## Chlamydomonas reinhardtii CHLRE_16g670300v5 – Suppressor of forked domain-containing protein

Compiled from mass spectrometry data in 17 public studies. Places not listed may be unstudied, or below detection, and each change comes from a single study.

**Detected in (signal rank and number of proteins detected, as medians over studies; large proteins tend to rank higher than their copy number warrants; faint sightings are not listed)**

cultured cells	#990 of 2600 (15 studies, middle half 880 to 1200)

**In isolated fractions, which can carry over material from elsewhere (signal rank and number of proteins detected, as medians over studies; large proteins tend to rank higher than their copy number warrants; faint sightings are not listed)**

cultured cells, membranes	#510 of 1800 (1 study)

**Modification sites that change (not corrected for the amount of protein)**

T18 phosphorylation (CHLRE_16g670300v5): high light for 24 h vs normal light [Chlamydomonas reinhardtii cells grown photoautotrophically in TP medium (strains CC-124, CC-125 and CC-4375 IFT46::YFP)]: 1.8× lower (n=12)